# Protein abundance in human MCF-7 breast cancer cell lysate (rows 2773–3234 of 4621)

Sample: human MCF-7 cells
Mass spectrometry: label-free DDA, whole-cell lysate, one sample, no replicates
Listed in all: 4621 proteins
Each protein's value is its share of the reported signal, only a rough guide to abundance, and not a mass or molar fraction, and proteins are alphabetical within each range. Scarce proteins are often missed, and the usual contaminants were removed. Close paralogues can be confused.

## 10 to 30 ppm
AAMDC, Mth938 domain-containing protein
AAR2, Protein AAR2 homolog
AARS2, Alanine--tRNA ligase, mitochondrial
AARSD1, Alanyl-tRNA editing protein Aarsd1
AASDHPPT, L-aminoadipate-semialdehyde dehydrogenase-phosphopantetheinyl transferase
AATF, Protein AATF
ABCF3, ATP-binding cassette sub-family F member 3
ABHD16A, Phosphatidylserine lipase ABHD16A
ACAD8, Isobutyryl-CoA dehydrogenase, mitochondrial
ADPGK, ADP-dependent glucokinase
ADPRS, ADP-ribosylhydrolase ARH3
AKAP17A, A-kinase anchor protein 17A
AKT2, RAC-beta serine/threonine-protein kinase
ALG1, Chitobiosyldiphosphodolichol beta-mannosyltransferase
ALG2, Alpha-1,3/1,6-mannosyltransferase ALG2
ANAPC1, Anaphase-promoting complex subunit 1
ANAPC4, Anaphase-promoting complex subunit 4
ANAPC5, Anaphase-promoting complex subunit 5
ANAPC7, Anaphase-promoting complex subunit 7
ANKLE2, Ankyrin repeat and LEM domain-containing protein 2
ANXA1, Annexin A1
ANXA6, Annexin A6
AP3S1, AP-3 complex subunit sigma-1
ARAP1, Arf-GAP with Rho-GAP domain, ANK repeat and PH domain-containing protein 1
ARFRP1, ADP-ribosylation factor-related protein 1
ARHGAP35, Rho GTPase-activating protein 35
ARIH1, E3 ubiquitin-protein ligase ARIH1
ARMCX3, Armadillo repeat-containing X-linked protein 3
ARRB1, Beta-arrestin-1
ASCC2, Activating signal cointegrator 1 complex subunit 2
ASCC3, Activating signal cointegrator 1 complex subunit 3
ASF1A, Histone chaperone ASF1A
ATP2C1, Calcium-transporting ATPase type 2C member 1
ATP6AP1, V-type proton ATPase subunit S1
ATP6V1D, V-type proton ATPase subunit D
ATP6V1H, V-type proton ATPase subunit H
ATRIP, ATR-interacting protein
ATRX, Transcriptional regulator ATRX
ATXN10, Ataxin-10
ATXN2, Ataxin-2
BABAM1, BRISC and BRCA1-A complex member 1
BAZ1A, Bromodomain adjacent to zinc finger domain protein 1A
BCAS1, Breast carcinoma-amplified sequence 1
BCL2L13, Bcl-2-like protein 13
BOLA3, BolA-like protein 3
BRAP, BRCA1-associated protein
BRD2, Bromodomain-containing protein 2
BRD3, Bromodomain-containing protein 3
BSDC1, BSD domain-containing protein 1
BSPRY, B box and SPRY domain-containing protein
BTD, Biotinidase
C11orf54, Ester hydrolase C11orf54
C2orf49, Ashwin
C8orf33, UPF0488 protein C8orf33
CAMK2G, Calcium/calmodulin-dependent protein kinase type II subunit gamma
CAP2, Adenylyl cyclase-associated protein 2
CAPN7, Calpain-7
CASK, Peripheral plasma membrane protein CASK
CBR4, 3-oxoacyl-[acyl-carrier-protein] reductase
CBX8, Chromobox protein homolog 8
CCDC22, Coiled-coil domain-containing protein 22
CCND1, G1/S-specific cyclin-D1
CD59, CD59 glycoprotein
CDC16, Cell division cycle protein 16 homolog
CDC42EP4, Cdc42 effector protein 4
CDK2, Cyclin-dependent kinase 2
CDK4, Cyclin-dependent kinase 4
CFL2, Cofilin-2
CHCHD4, Mitochondrial intermembrane space import and assembly protein 40
CHP1, Calcineurin B homologous protein 1
CHRAC1, Chromatin accessibility complex protein 1
CIAO2B, Cytosolic iron-sulfur assembly component 2B
CISD1, CDGSH iron-sulfur domain-containing protein 1
CIZ1, Cip1-interacting zinc finger protein
CKS1B, Cyclin-dependent kinases regulatory subunit 1
CLASP1, CLIP-associating protein 1
CLTCL1, Clathrin heavy chain 2
CLU, Clusterin
CMC2, COX assembly mitochondrial protein 2 homolog
CNOT2, CCR4-NOT transcription complex subunit 2
CNOT4, CCR4-NOT transcription complex subunit 4
COA7, Cytochrome c oxidase assembly factor 7
COMMD1, COMM domain-containing protein 1
COMMD3, COMM domain-containing protein 3
COMMD4, COMM domain-containing protein 4
COMMD8, COMM domain-containing protein 8
COPS7A, COP9 signalosome complex subunit 7a
COQ3, Ubiquinone biosynthesis O-methyltransferase, mitochondrial
COQ6, Ubiquinone biosynthesis monooxygenase COQ6, mitochondrial
COX11, Cytochrome c oxidase assembly protein COX11, mitochondrial
COX20, Cytochrome c oxidase assembly protein COX20, mitochondrial
CPD, Carboxypeptidase D
CPPED1, Serine/threonine-protein phosphatase CPPED1
CPSF4, Cleavage and polyadenylation specificity factor subunit 4
CTNNA2, Catenin alpha-2
CTSC, Dipeptidyl peptidase 1
CUL5, Cullin-5
CWC22, Pre-mRNA-splicing factor CWC22 homolog
CWC27, Spliceosome-associated protein CWC27 homolog
CXXC1, CXXC-type zinc finger protein 1
CYP51A1, Lanosterol 14-alpha demethylase
CZIB, CXXC motif containing zinc binding protein
DCAF11, DDB1- and CUL4-associated factor 11
DCAF13, DDB1- and CUL4-associated factor 13
DCAF8, DDB1- and CUL4-associated factor 8
DCTN3, Dynactin subunit 3
DDX47, Probable ATP-dependent RNA helicase DDX47
DDX59, Probable ATP-dependent RNA helicase DDX59
DGUOK, Deoxyguanosine kinase, mitochondrial
DHRS1, Dehydrogenase/reductase SDR family member 1
DHRS7B, Dehydrogenase/reductase SDR family member 7B
DHX37, Probable ATP-dependent RNA helicase DHX37
DHX40, Probable ATP-dependent RNA helicase DHX40
DNAJB6, DnaJ homolog subfamily B member 6
DNAJC10, DnaJ homolog subfamily C member 10
DOCK6, Dedicator of cytokinesis protein 6
DUSP23, Dual specificity protein phosphatase 23
EDC3, Enhancer of mRNA-decapping protein 3
EHHADH, Peroxisomal bifunctional enzyme
EIF4EBP2, Eukaryotic translation initiation factor 4E-binding protein 2
ELOA, Elongin-A
ELP3, Elongator complex protein 3
EML1, Echinoderm microtubule-associated protein-like 1
EPHA7, Ephrin type-A receptor 7
ERCC2, General transcription and DNA repair factor IIH helicase subunit XPD
ERCC3, General transcription and DNA repair factor IIH helicase/translocase subunit XPB
ERI3, ERI1 exoribonuclease 3
ERLEC1, Endoplasmic reticulum lectin 1
ESF1, ESF1 homolog
EXOSC8, Exosome complex component RRP43
EZH2, Histone-lysine N-methyltransferase EZH2
FAF1, FAS-associated factor 1
FAM91A1, Protein FAM91A1
FAR1, Fatty acyl-CoA reductase 1
FDFT1, Squalene synthase
FERMT2, Fermitin family homolog 2
FN3KRP, Ketosamine-3-kinase
FNBP1, Formin-binding protein 1
FOXA1, Hepatocyte nuclear factor 3-alpha
FRG1, Protein FRG1
FXN, Frataxin, mitochondrial
GABARAPL2, Gamma-aminobutyric acid receptor-associated protein-like 2
GABPA, GA-binding protein alpha chain
GALNT4, Polypeptide N-acetylgalactosaminyltransferase 4
GATB, Glutamyl-tRNA(Gln) amidotransferase subunit B, mitochondrial
GBF1, Golgi-specific brefeldin A-resistance guanine nucleotide exchange factor 1
GCC2, GRIP and coiled-coil domain-containing protein 2
GINS4, DNA replication complex GINS protein SLD5
GM2A, Ganglioside GM2 activator
GOLGA3, Golgin subfamily A member 3
GOLGA5, Golgin subfamily A member 5
GOPC, Golgi-associated PDZ and coiled-coil motif-containing protein
GOSR1, Golgi SNAP receptor complex member 1
GPT2, Alanine aminotransferase 2
GRK2, Beta-adrenergic receptor kinase 1
GSK3B, Glycogen synthase kinase-3 beta
GTF2H1, General transcription factor IIH subunit 1
HDAC3, Histone deacetylase 3
HDAC7, Histone deacetylase 7
HDGFL3, Hepatoma-derived growth factor-related protein 3
HDHD2, Haloacid dehalogenase-like hydrolase domain-containing protein 2
HEATR1, HEAT repeat-containing protein 1
HECTD1, E3 ubiquitin-protein ligase HECTD1
HELZ, Probable helicase with zinc finger domain
HIGD2A, HIG1 domain family member 2A, mitochondrial
HIKESHI, Protein Hikeshi
HIP1R, Huntingtin-interacting protein 1-related protein
HPF1, Histone PARylation factor 1
HRAS, GTPase HRas
HSCB, Iron-sulfur cluster co-chaperone protein HscB
HSPA13, Heat shock 70 kDa protein 13
HYPK, Huntingtin-interacting protein K
IFT27, Intraflagellar transport protein 27 homolog
ILK, Scaffold protein ILK
INTS7, Integrator complex subunit 7
ISCA1, Iron-sulfur cluster assembly 1 homolog, mitochondrial
ISCU, Iron-sulfur cluster assembly enzyme ISCU
ISY1, Pre-mRNA-splicing factor ISY1 homolog
ISYNA1, Inositol-3-phosphate synthase 1
ITGA2, Integrin alpha-2
ITPRID2, Protein ITPRID2
IVNS1ABP, Influenza virus NS1A-binding protein
JUND, Transcription factor JunD
KDM2A, Lysine-specific demethylase 2A
KIF22, Kinesin-like protein KIF22
KIF23, Kinesin-like protein KIF23
KIF2C, Kinesin-like protein KIF2C
KIN, DNA/RNA-binding protein KIN17
KLC2, Kinesin light chain 2
LAMC1, Laminin subunit gamma-1
LEMD2, LEM domain-containing protein 2
LEMD3, Inner nuclear membrane protein Man1
LIG3, DNA ligase 3
LRBA, Lipopolysaccharide-responsive and beige-like anchor protein
LSR, Lipolysis-stimulated lipoprotein receptor
LYPLA2, Acyl-protein thioesterase 2
LYPLAL1, Lysophospholipase-like protein 1
MAD1L1, Mitotic spindle assembly checkpoint protein MAD1
MAIP1, m-AAA protease-interacting protein 1, mitochondrial
MAK16, Protein MAK16 homolog
MAL2, Protein MAL2
MAN1A1, Mannosyl-oligosaccharide 1,2-alpha-mannosidase IA
MANBA, Beta-mannosidase
MAPK9, Mitogen-activated protein kinase 9
MAPKAPK2, MAP kinase-activated protein kinase 2
MCEE, Methylmalonyl-CoA epimerase, mitochondrial
MECP2, Methyl-CpG-binding protein 2
MED10, Mediator of RNA polymerase II transcription subunit 10
MED4, Mediator of RNA polymerase II transcription subunit 4
METTL26, Methyltransferase-like 26
MICU1, Calcium uptake protein 1, mitochondrial
MINPP1, Multiple inositol polyphosphate phosphatase 1
MLF2, Myeloid leukemia factor 2
MLH1, DNA mismatch repair protein Mlh1
MLPH, Melanophilin
MMGT1, ER membrane protein complex subunit 5
MOCS3, Adenylyltransferase and sulfurtransferase MOCS3
MPHOSPH10, U3 small nucleolar ribonucleoprotein protein MPP10
MPHOSPH8, M-phase phosphoprotein 8
MRM3, rRNA methyltransferase 3, mitochondrial
MRPL42, Large ribosomal subunit protein mL42
MRPL57, Large ribosomal subunit protein mL63
MRPS15, Small ribosomal subunit protein uS15m
MRPS16, Small ribosomal subunit protein bS16m
MRPS26, Small ribosomal subunit protein mS26
MRTFB, Myocardin-related transcription factor B
MSRA, Mitochondrial peptide methionine sulfoxide reductase
MTA3, Metastasis-associated protein MTA3
MTX2, Metaxin-2
MUC5B, Mucin-5B
MZT1, Mitotic-spindle organizing protein 1
NAA20, N-alpha-acetyltransferase 20
NCK1, SH2/SH3 adapter protein NCK1
NDUFA13, NADH dehydrogenase [ubiquinone] 1 alpha subcomplex subunit 13
NDUFA7, NADH dehydrogenase [ubiquinone] 1 alpha subcomplex subunit 7
NDUFAF2, NADH dehydrogenase [ubiquinone] 1 alpha subcomplex assembly factor 2
NDUFB1, NADH dehydrogenase [ubiquinone] 1 beta subcomplex subunit 1
NEBL, Nebulette
NECAP1, Adaptin ear-binding coat-associated protein 1
NELFB, Negative elongation factor B
NEMF, Ribosome quality control complex subunit NEMF
NEU1, Sialidase-1
NIPBL, Nipped-B-like protein
NOC2L, Nucleolar complex protein 2 homolog
NOL10, Nucleolar protein 10
NOTCH3, Neurogenic locus notch homolog protein 3
NRF1, Nuclear respiratory factor 1
NSA2, Ribosome biogenesis protein NSA2 homolog
NSUN5, 28S rRNA (cytosine-C(5))-methyltransferase
NT5C, 5'(3')-deoxyribonucleotidase, cytosolic type
NT5C3A, Cytosolic 5'-nucleotidase 3A
NT5DC3, 5'-nucleotidase domain-containing protein 3
NUP133, Nuclear pore complex protein Nup133
NUP160, Nuclear pore complex protein Nup160
NUP35, Nucleoporin NUP35
OARD1, ADP-ribose glycohydrolase OARD1
OCRL, Inositol polyphosphate 5-phosphatase OCRL
OGFOD1, Prolyl 3-hydroxylase OGFOD1
OS9, Protein OS-9
OSGEP, tRNA N6-adenosine threonylcarbamoyltransferase
P3H1, Prolyl 3-hydroxylase 1
PALM, Paralemmin-1
PARD3, Partitioning defective 3 homolog
PAXIP1, PAX-interacting protein 1
PCNP, PEST proteolytic signal-containing nuclear protein
PDCL, Phosducin-like protein
PDE4DIP, Myomegalin
PDE6D, Retinal rod rhodopsin-sensitive cGMP 3',5'-cyclic phosphodiesterase subunit delta
PDF, Peptide deformylase, mitochondrial
PELO, Protein pelota homolog
PHF3, PHD finger protein 3
PIGK, GPI-anchor transamidase
PIGU, GPI-anchor transamidase component PIGU
PIH1D1, PIH1 domain-containing protein 1
PIK3R1, Phosphatidylinositol 3-kinase regulatory subunit alpha
PITPNB, Phosphatidylinositol transfer protein beta isoform
PLCB1, 1-phosphatidylinositol 4,5-bisphosphate phosphodiesterase beta-1
PLEKHA6, Pleckstrin homology domain-containing family A member 6
PNKP, Bifunctional polynucleotide phosphatase/kinase
POF1B, Protein POF1B
POGLUT2, Protein O-glucosyltransferase 2
POLA2, DNA polymerase alpha subunit B
POLD3, DNA polymerase delta subunit 3
POLG2, DNA polymerase subunit gamma-2
POLR1A, DNA-directed RNA polymerase I subunit RPA1
POLR1D, DNA-directed RNA polymerases I and III subunit RPAC2
POP4, Ribonuclease P protein subunit p29
POP7, Ribonuclease P protein subunit p20
POU2F1, POU domain, class 2, transcription factor 1
PPCS, Phosphopantothenate--cysteine ligase
PPP1R9B, Neurabin-2
PPP6R1, Serine/threonine-protein phosphatase 6 regulatory subunit 1
PREPL, Prolyl endopeptidase-like
PRORP, Mitochondrial ribonuclease P catalytic subunit
PRR12, Proline-rich protein 12
PRSS8, Prostasin
PTK2, Focal adhesion kinase 1
PTPMT1, Phosphatidylglycerophosphatase and protein-tyrosine phosphatase 1
PTPRS, Receptor-type tyrosine-protein phosphatase S
PYROXD2, Pyridine nucleotide-disulfide oxidoreductase domain-containing protein 2
PYURF, Protein preY, mitochondrial
QKI, KH domain-containing RNA-binding protein QKI
RAB25, Ras-related protein Rab-25
RAB6D, Ras-related protein Rab-6D
RAB9A, Ras-related protein Rab-9A
RABEP1, Rab GTPase-binding effector protein 1
RABGAP1, Rab GTPase-activating protein 1
RAP1A, Ras-related protein Rap-1A
RASA1, Ras GTPase-activating protein 1
RBBP6, E3 ubiquitin-protein ligase RBBP6
RBBP9, Serine hydrolase RBBP9
RBFOX2, RNA binding protein fox-1 homolog 2
RBM19, Probable RNA-binding protein 19
RBM26, RNA-binding protein 26
RBM4B, RNA-binding protein 4B
RBMS1, RNA-binding motif, single-stranded-interacting protein 1
RBPJ, Recombining binding protein suppressor of hairless
RCC1L, RCC1-like G exchanging factor-like protein
RECQL5, ATP-dependent DNA helicase Q5
REPS1, RalBP1-associated Eps domain-containing protein 1
RFC1, Replication factor C subunit 1
RFC2, Replication factor C subunit 2
RFC4, Replication factor C subunit 4
RHOG, Rho-related GTP-binding protein RhoG
RMI2, RecQ-mediated genome instability protein 2
RNF113A, E3 ubiquitin-protein ligase RNF113A
RPP14, Ribonuclease P protein subunit p14
RPS6KA3, Ribosomal protein S6 kinase alpha-3
RRP9, U3 small nucleolar RNA-interacting protein 2
RSBN1, Lysine-specific demethylase 9
RSF1, Remodeling and spacing factor 1
RWDD1, RWD domain-containing protein 1
SCD, Stearoyl-CoA desaturase
SCPEP1, Retinoid-inducible serine carboxypeptidase
SEC61A1, Protein transport protein Sec61 subunit alpha isoform 1
SEMA3C, Semaphorin-3C
SEPTIN5, Septin-5
SETD3, Actin-histidine N-methyltransferase
SETD7, Histone-lysine N-methyltransferase SETD7
SKIC2, Superkiller complex protein 2
SKIC3, Superkiller complex protein 3
SLC25A4, ADP/ATP translocase 1
SLC44A1, Choline transporter-like protein 1
SMAD3, Mothers against decapentaplegic homolog 3
SMARCD1, SWI/SNF-related matrix-associated actin-dependent regulator of chromatin subfamily D member 1
SMN1, Survival motor neuron protein
SNTB2, Beta-2-syntrophin
SPAG7, Sperm-associated antigen 7
SQLE, Squalene monooxygenase
SS18, Protein SSXT
SSBP3, Single-stranded DNA-binding protein 3
STAG1, Cohesin subunit SA-1
STAT3, Signal transducer and activator of transcription 3
STEEP1, STING ER exit protein
STK24, Serine/threonine-protein kinase 24
STK39, STE20/SPS1-related proline-alanine-rich protein kinase
STOM, Stomatin
STX10, Syntaxin-10
SUPT4H1, Transcription elongation factor SPT4
SUPV3L1, ATP-dependent RNA helicase SUPV3L1, mitochondrial
SURF1, Surfeit locus protein 1
SURF2, Surfeit locus protein 2
SURF6, Surfeit locus protein 6
SYT1, Synaptotagmin-1
TAF7, Transcription initiation factor TFIID subunit 7
TBC1D23, TBC1 domain family member 23
TEX2, Testis-expressed protein 2
THAP12, 52 kDa repressor of the inhibitor of the protein kinase
THYN1, Thymocyte nuclear protein 1
TIMM10, Mitochondrial import inner membrane translocase subunit Tim10
TMED8, Protein TMED8
TMEM165, Putative divalent cation/proton antiporter TMEM165
TMEM33, Transmembrane protein 33
TMEM87A, Transmembrane protein 87A
TMTC3, Protein O-mannosyl-transferase TMTC3
TNPO2, Transportin-2
TOR2A, Torsin-2A
TPRKB, EKC/KEOPS complex subunit TPRKB
TRAPPC2, Trafficking protein particle complex subunit 2
TRAPPC2L, Trafficking protein particle complex subunit 2-like protein
TRIM16, Tripartite motif-containing protein 16
TRIP12, E3 ubiquitin-protein ligase TRIP12
TRIP4, Activating signal cointegrator 1
TRMT1, tRNA (guanine(26)-N(2))-dimethyltransferase
TRMT1L, tRNA (guanine(27)-N(2))-dimethyltransferase
TSEN34, tRNA-splicing endonuclease subunit Sen34
TSG101, Tumor susceptibility gene 101 protein
TSPAN13, Tetraspanin-13
TSR2, Pre-rRNA-processing protein TSR2 homolog
TUBA1A, Tubulin alpha-1A chain
TUBB2B, Tubulin beta-2B chain
TUBB4A, Tubulin beta-4A chain
TUBG1, Tubulin gamma-1 chain
UBE2G1, Ubiquitin-conjugating enzyme E2 G1
UBE3C, Ubiquitin-protein ligase E3C
UBLCP1, Ubiquitin-like domain-containing CTD phosphatase 1
UBQLN2, Ubiquilin-2
UFC1, Ubiquitin-fold modifier-conjugating enzyme 1
UPF2, Regulator of nonsense transcripts 2
UPF3B, Regulator of nonsense transcripts 3B
UQCC2, Ubiquinol-cytochrome c reductase complex assembly factor 2
UQCR10, Cytochrome b-c1 complex subunit 9
USP11, Ubiquitin carboxyl-terminal hydrolase 11
USP47, Ubiquitin carboxyl-terminal hydrolase 47
UTP15, U3 small nucleolar RNA-associated protein 15 homolog
UTP23, rRNA-processing protein UTP23 homolog
UTP3, Something about silencing protein 10
UTP4, U3 small nucleolar RNA-associated protein 4 homolog
UTRN, Utrophin
VIPAS39, Spermatogenesis-defective protein 39 homolog
VPS11, Vacuolar protein sorting-associated protein 11 homolog
VPS16, Vacuolar protein sorting-associated protein 16 homolog
VPS25, Vacuolar protein-sorting-associated protein 25
VPS33B, Vacuolar protein sorting-associated protein 33B
WASHC5, WASH complex subunit 5
WBP2, WW domain-binding protein 2
WDR44, WD repeat-containing protein 44
WDR46, WD repeat-containing protein 46
WDR70, WD repeat-containing protein 70
WDR73, Integrator complex assembly factor WDR73
WRAP53, Telomerase Cajal body protein 1
WRNIP1, ATPase WRNIP1
YAP1, Transcriptional coactivator YAP1
YIPF2, Protein YIPF2
YKT6, Synaptobrevin homolog YKT6
YY1, Transcriptional repressor protein YY1
ZFP91, E3 ubiquitin-protein ligase ZFP91
ZNF609, Zinc finger protein 609
ZNF706, Zinc finger protein 706

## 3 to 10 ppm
ARMC8, Armadillo repeat-containing protein 8
C1orf122, Uncharacterized protein C1orf122
CLIC6, Chloride intracellular channel protein 6
COG6, Conserved oligomeric Golgi complex subunit 6
COPS7B, COP9 signalosome complex subunit 7b
CUSTOS, Protein CUSTOS
EFL1, Elongation factor-like GTPase 1
EIPR1, EARP and GARP complex-interacting protein 1
ERI1, 3'-5' exoribonuclease 1
FUT8, Alpha-(1,6)-fucosyltransferase
GPAA1, GPI-anchor transamidase component GPAA1
GREB1, Protein GREB1
HSF1, Heat shock factor protein 1
INTS12, Integrator complex subunit 12
MAN1A2, Mannosyl-oligosaccharide 1,2-alpha-mannosidase IB
MED20, Mediator of RNA polymerase II transcription subunit 20
MNAT1, CDK-activating kinase assembly factor MAT1
MRPS18C, Small ribosomal subunit protein bS18m
NOC3L, Nucleolar complex protein 3 homolog
NXN, Nucleoredoxin
PIGT, GPI-anchor transamidase component PIGT
PMVK, Phosphomevalonate kinase
PPDPF, Pancreatic progenitor cell differentiation and proliferation factor
PREX1, Phosphatidylinositol 3,4,5-trisphosphate-dependent Rac exchanger 1 protein
PSMG4, Proteasome assembly chaperone 4
RBM34, RNA-binding protein 34
SENP3, Sentrin-specific protease 3
STAU2, Double-stranded RNA-binding protein Staufen homolog 2
STX17, Syntaxin-17
TFAP2C, Transcription factor AP-2 gamma
VAC14, Protein VAC14 homolog
ZBTB8OS, Protein archease
ZHX3, Zinc fingers and homeoboxes protein 3